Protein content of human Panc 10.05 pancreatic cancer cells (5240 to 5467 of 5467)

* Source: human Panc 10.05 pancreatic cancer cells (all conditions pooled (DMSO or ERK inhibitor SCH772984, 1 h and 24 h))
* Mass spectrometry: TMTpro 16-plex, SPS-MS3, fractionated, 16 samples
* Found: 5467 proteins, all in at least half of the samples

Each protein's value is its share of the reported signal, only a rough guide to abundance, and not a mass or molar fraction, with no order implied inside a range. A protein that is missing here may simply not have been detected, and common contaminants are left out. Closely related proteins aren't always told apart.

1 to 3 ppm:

| symbol | protein name |
| --- | --- |
| ABHD15 | Protein ABHD15 |
| ADAT1 | tRNA-specific adenosine deaminase 1 |
| ALKBH2 | DNA oxidative demethylase ALKBH2 |
| AMMECR1L | AMMECR1-like protein |
| AP4S1 | AP-4 complex subunit sigma-1 |
| ARL15 | ADP-ribosylation factor-like protein 15 |
| ARL5B | ADP-ribosylation factor-like protein 5B |
| ASB6 | Ankyrin repeat and SOCS box protein 6 |
| ASF1B | Histone chaperone ASF1B |
| ASNSD1 | Asparagine synthetase domain-containing protein 1 |
| ATAT1 | Alpha-tubulin N-acetyltransferase 1 |
| ATF6 | Cyclic AMP-dependent transcription factor ATF-6 alpha |
| ATG4C | Cysteine protease ATG4C |
| B4GALT3 | Beta-1,4-galactosyltransferase 3 |
| BANP | Protein BANP |
| BLTP1 | Bridge-like lipid transfer protein family member 1 |
| BRMS1L | Breast cancer metastasis-suppressor 1-like protein |
| C18orf21 | UPF0711 protein C18orf21 |
| C18orf32 | UPF0729 protein C18orf32 |
| CABYR | Calcium-binding tyrosine phosphorylation-regulated protein |
| CCNYL1 | Cyclin-Y-like protein 1 |
| CDCA7 | Cell division cycle-associated protein 7 |
| CDKN3 | Cyclin-dependent kinase inhibitor 3 |
| CENPN | Centromere protein N |
| CEP120 | Centrosomal protein of 120 kDa |
| CFAP97 | Cilia- and flagella-associated protein 97 |
| CHCHD7 | Coiled-coil-helix-coiled-coil-helix domain-containing protein 7 |
| CLK4 | Dual specificity protein kinase CLK4 |
| CMTM6 | CKLF-like MARVEL transmembrane domain-containing protein 6 |
| COX16 | Cytochrome c oxidase assembly protein COX16 homolog, mitochondrial |
| CRTC3 | CREB-regulated transcription coactivator 3 |
| CSPP1 | Centrosome and spindle pole-associated protein 1 |
| CUTC | Copper homeostasis protein cutC homolog |
| DCP2 | m7GpppN-mRNA hydrolase |
| DMD | Dystrophin |
| DNA2 | DNA replication ATP-dependent helicase/nuclease DNA2 |
| DNAJB2 | DnaJ homolog subfamily B member 2 |
| DNAJC30 | DnaJ homolog subfamily C member 30, mitochondrial |
| DPY19L4 | Probable C-mannosyltransferase DPY19L4 |
| DPY30 | Protein dpy-30 homolog |
| DTWD1 | tRNA-uridine aminocarboxypropyltransferase 1 |
| ENTPD4 | Ectonucleoside triphosphate diphosphohydrolase 4 |
| ESCO1 | N-acetyltransferase ESCO1 |
| EXTL3 | Exostosin-like 3 |
| FAM110C | Protein FAM110C |
| FAM241A | Uncharacterized protein FAM241A |
| FHIP1A | FHF complex subunit HOOK-interacting protein 1A |
| FIRRM | FIGNL1-interacting regulator of recombination and mitosis |
| FOSL2 | Fos-related antigen 2 |
| FUNDC1 | FUN14 domain-containing protein 1 |
| GATAD1 | GATA zinc finger domain-containing protein 1 |
| GEN1 | Flap endonuclease GEN homolog 1 |
| GET1 | Guided entry of tail-anchored proteins factor 1 |
| GJC1 | Gap junction gamma-1 protein |
| GLIPR2 | Golgi-associated plant pathogenesis-related protein 1 |
| GNPTAB | N-acetylglucosamine-1-phosphotransferase subunits alpha/beta |
| GPN2 | GPN-loop GTPase 2 |
| GRAMD2B | GRAM domain-containing protein 2B |
| HDDC3 | Guanosine-3',5'-bis(diphosphate) 3'-pyrophosphohydrolase MESH1 |
| IFITM2 | Interferon-induced transmembrane protein 2 |
| IFT20 | Intraflagellar transport protein 20 homolog |
| IL1RAP | Interleukin-1 receptor accessory protein |
| KDM2B | Lysine-specific demethylase 2B |
| KLHDC2 | Kelch domain-containing protein 2 |
| LIAS | Lipoyl synthase, mitochondrial |
| LIN52 | Protein lin-52 homolog |
| LIPH | Lipase member H |
| LMBR1 | Limb region 1 protein homolog |
| LTBP3 | Latent-transforming growth factor beta-binding protein 3 |
| LTO1 | Protein LTO1 homolog |
| LZTS2 | Leucine zipper putative tumor suppressor 2 |
| MAD2L2 | Mitotic spindle assembly checkpoint protein MAD2B |
| MAP2K5 | Dual specificity mitogen-activated protein kinase kinase 5 |
| MAP4K2 | Mitogen-activated protein kinase kinase kinase kinase 2 |
| MARF1 | Meiosis regulator and mRNA stability factor 1 |
| MBD4 | Methyl-CpG-binding domain protein 4 |
| MBOAT1 | Membrane-bound glycerophospholipid O-acyltransferase 1 |
| MCL1 | Induced myeloid leukemia cell differentiation protein Mcl-1 |
| MED30 | Mediator of RNA polymerase II transcription subunit 30 |
| MED31 | Mediator of RNA polymerase II transcription subunit 31 |
| METAP1D | Methionine aminopeptidase 1D, mitochondrial |
| MFSD6 | Major facilitator superfamily domain-containing protein 6 |
| MMP15 | Matrix metalloproteinase-15 |
| MRFAP1 | MORF4 family-associated protein 1 |
| MRPL18 | Large ribosomal subunit protein uL18m |
| MRS2 | Magnesium transporter MRS2 homolog, mitochondrial |
| MTFMT | Methionyl-tRNA formyltransferase, mitochondrial |
| MUTYH | Adenine DNA glycosylase |
| MYSM1 | Deubiquitinase MYSM1 |
| NDUFAF6 | NADH dehydrogenase (ubiquinone) complex I, assembly factor 6 |
| OGFRL1 | Opioid growth factor receptor-like protein 1 |
| OPHN1 | Oligophrenin-1 |
| PAGR1 | PAXIP1-associated glutamate-rich protein 1 |
| PANK3 | Pantothenate kinase 3 |
| PCSK9 | Proprotein convertase subtilisin/kexin type 9 |
| PLSCR3 | Phospholipid scramblase 3 |
| PNPLA4 | Patatin-like phospholipase domain-containing protein 4 |
| PPFIA3 | Liprin-alpha-3 |
| PRDM2 | PR domain zinc finger protein 2 |
| PRMT7 | Protein arginine N-methyltransferase 7 |
| PROM2 | Prominin-2 |
| PRRG1 | Transmembrane gamma-carboxyglutamic acid protein 1 |
| RAPGEF2 | Rap guanine nucleotide exchange factor 2 |
| REPS2 | RalBP1-associated Eps domain-containing protein 2 |
| RNF141 | RING finger protein 141 |
| RNF216 | E3 ubiquitin-protein ligase RNF216 |
| RNF39 | RING finger protein 39 |
| RSAD1 | Radical S-adenosyl methionine domain-containing protein 1, mitochondrial |
| RUBCN | Run domain Beclin-1-interacting and cysteine-rich domain-containing protein |
| SCHIP1/IQCJ-SCHIP1 | Schwannomin-interacting protein 1 |
| SECISBP2 | Selenocysteine insertion sequence-binding protein 2 |
| SEPHS2 | Selenide, water dikinase 2 |
| SFT2D2 | Vesicle transport protein SFT2B |
| SLC23A2 | Solute carrier family 23 member 2 |
| SLC25A44 | Solute carrier family 25 member 44 |
| SLC37A4 | Glucose-6-phosphate exchanger SLC37A4 |
| SLC39A1 | Zinc transporter ZIP1 |
| SLC39A4 | Zinc transporter ZIP4 |
| SLC52A2 | Solute carrier family 52, riboflavin transporter, member 2 |
| SLC67A1 | Solute carrier family 67 member A1 |
| SLIT3 | Slit homolog 3 protein |
| SNX14 | Sorting nexin-14 |
| SRF | Serum response factor |
| STK11 | Serine/threonine-protein kinase STK11 |
| SYNE3 | Nesprin-3 |
| TAPBPL | Tapasin-related protein |
| TGFBR3 | Transforming growth factor beta receptor type 3 |
| THAP11 | THAP domain-containing protein 11 |
| THTPA | Thiamine-triphosphatase |
| TMC4 | Voltage-gated chloride channel TMC4 |
| TMEM161B | Transmembrane protein 161B |
| TMEM179B | Transmembrane protein 179B |
| TMEM184A | Transmembrane protein 184A |
| TMEM208 | Transmembrane protein 208 |
| TMEM30B | Cell cycle control protein 50B |
| TMEM39A | Transmembrane protein 39A |
| TMEM62 | Transmembrane protein 62 |
| TRAF1 | TNF receptor-associated factor 1 |
| TRAF3 | TNF receptor-associated factor 3 |
| TRNAU1AP | tRNA selenocysteine 1-associated protein 1 |
| TSC22D2 | TSC22 domain family protein 2 |
| TSEN2 | tRNA-splicing endonuclease subunit Sen2 |
| TTC7A | Tetratricopeptide repeat protein 7A |
| TVP23B/TVP23C | Golgi apparatus membrane protein TVP23 homolog B |
| USP1 | Ubiquitin carboxyl-terminal hydrolase 1 |
| USP30 | Ubiquitin carboxyl-terminal hydrolase 30 |
| VLDLR | Very low-density lipoprotein receptor |
| ZBTB1 | Zinc finger and BTB domain-containing protein 1 |
| ZBTB14 | Zinc finger and BTB domain-containing protein 14 |
| ZC3H12C | Probable ribonuclease ZC3H12C |
| ZDHHC18 | Palmitoyltransferase ZDHHC18 |
| ZFAND3 | AN1-type zinc finger protein 3 |
| ZHX3 | Zinc fingers and homeoboxes protein 3 |
| ZNF414 | Zinc finger protein 414 |
| ZNF417 | Zinc finger protein 417 |
| ZNF420/ZNF404 | Zinc finger protein 420 |
| ZNF48 | Zinc finger protein 48 |
| ZNF512 | Zinc finger protein 512 |

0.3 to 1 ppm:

| symbol | protein |
| --- | --- |
| ADNP2 | Activity-dependent neuroprotector homeobox protein 2 |
| ALKBH4 | Alpha-ketoglutarate-dependent dioxygenase alkB homolog 4 |
| ANKRD49 | Ankyrin repeat domain-containing protein 49 |
| AP4M1 | AP-4 complex subunit mu-1 |
| BLOC1S4 | Biogenesis of lysosome-related organelles complex 1 subunit 4 |
| CENPP | Centromere protein P |
| CHSY1 | Chondroitin sulfate synthase 1 |
| COL1A2 | Collagen alpha-2(I) chain |
| CPZ | Carboxypeptidase Z |
| CRCP | DNA-directed RNA polymerase III subunit RPC9 |
| CSNK1G1 | Casein kinase I isoform gamma-1 |
| DENND4B | DENN domain-containing protein 4B |
| EAF1 | ELL-associated factor 1 |
| FAM193A | Protein FAM193A |
| FOXA1 | Hepatocyte nuclear factor 3-alpha |
| FXYD5 | FXYD domain-containing ion transport regulator 5 |
| GATA4 | Transcription factor GATA-4 |
| IL32 | Interleukin-32 |
| ING5 | Inhibitor of growth protein 5 |
| INO80C | INO80 complex subunit C |
| ITPRIPL2 | Inositol 1,4,5-trisphosphate receptor-interacting protein-like 2 |
| KCTD5 | BTB/POZ domain-containing protein KCTD5 |
| KLF10 | Krueppel-like factor 10 |
| KLHL42 | Kelch-like protein 42 |
| KPTN | KICSTOR complex protein kaptin |
| KXD1 | KxDL motif-containing protein 1 |
| LRP6 | Low-density lipoprotein receptor-related protein 6 |
| MAB21L4 | Protein mab-21-like 4 |
| MBTPS2 | Membrane-bound transcription factor site-2 protease |
| MCRIP2 | MAPK regulated corepressor interacting protein 2 |
| MED26 | Mediator of RNA polymerase II transcription subunit 26 |
| NDUFAF5 | Arginine-hydroxylase NDUFAF5, mitochondrial |
| OXLD1 | Oxidoreductase-like domain-containing protein 1 |
| PAOX | Peroxisomal N(1)-acetyl-spermine/spermidine oxidase |
| PATZ1 | POZ-, AT hook-, and zinc finger-containing protein 1 |
| PBLD | Phenazine biosynthesis-like domain-containing protein |
| PCGF5 | Polycomb group RING finger protein 5 |
| PCGF6 | Polycomb group RING finger protein 6 |
| PDE8A | High affinity cAMP-specific and IBMX-insensitive 3',5'-cyclic phosphodiesterase 8A |
| PHF20L1 | PHD finger protein 20-like protein 1 |
| PLXNA2/PLXNA4 | Plexin-A2 |
| PRMT6 | Protein arginine N-methyltransferase 6 |
| RASSF3 | Ras association domain-containing protein 3 |
| RNF145 | RING finger protein 145 |
| SAP30L | Histone deacetylase complex subunit SAP30L |
| SCAPER | S phase cyclin A-associated protein in the endoplasmic reticulum |
| SECTM1 | Secreted and transmembrane protein 1 |
| SENP7 | Sentrin-specific protease 7 |
| SIAH1 | E3 ubiquitin-protein ligase SIAH1 |
| SMIM19 | Small integral membrane protein 19 |
| STARD3 | StAR-related lipid transfer protein 3 |
| STN1 | CST complex subunit STN1 |
| SUV39H1 | Histone-lysine N-methyltransferase SUV39H1 |
| TMEM147 | BOS complex subunit TMEM147 |
| TMEM177 | Transmembrane protein 177 |
| TMEM40 | Transmembrane protein 40 |
| TNFAIP1 | BTB/POZ domain-containing adapter for CUL3-mediated RhoA degradation protein 2 |
| TNK1 | Non-receptor tyrosine-protein kinase TNK1 |
| TTC14 | Tetratricopeptide repeat protein 14 |
| TTC31 | Tetratricopeptide repeat protein 31 |
| USP35 | Ubiquitin carboxyl-terminal hydrolase 35 |
| ZFP36 | mRNA decay activator protein ZFP36 |

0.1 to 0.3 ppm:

| gene name | name |
| --- | --- |
| DFFB | DNA fragmentation factor subunit beta |
| GPBP1L1 | Vasculin-like protein 1 |
| MARCHF7 | E3 ubiquitin-protein ligase MARCHF7 |
| PCNX1 | Pecanex-like protein 1 |
| RNF115 | E3 ubiquitin-protein ligase RNF115 |

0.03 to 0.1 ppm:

| gene | name |
| --- | --- |
| WWC3 | Protein WWC3 |
| ZBTB25 | Zinc finger and BTB domain-containing protein 25 |

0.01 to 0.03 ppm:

| gene | name |
| --- | --- |
| PPP1R14C | Protein phosphatase 1 regulatory subunit 14C |